## A0A994J514, Transforming protein RhoA in Homo sapiens

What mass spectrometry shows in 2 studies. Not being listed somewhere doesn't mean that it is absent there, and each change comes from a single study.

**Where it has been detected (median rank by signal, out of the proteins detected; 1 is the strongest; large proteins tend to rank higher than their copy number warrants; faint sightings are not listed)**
786-O cells	#800 of 1600 (1 study)
Caki-1 cells	#990 of 2200 (1 study)

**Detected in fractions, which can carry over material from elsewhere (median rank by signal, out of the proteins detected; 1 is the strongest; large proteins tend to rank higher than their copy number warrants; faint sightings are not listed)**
lung, extracellular vesicles	#440 of 1800 (1 study)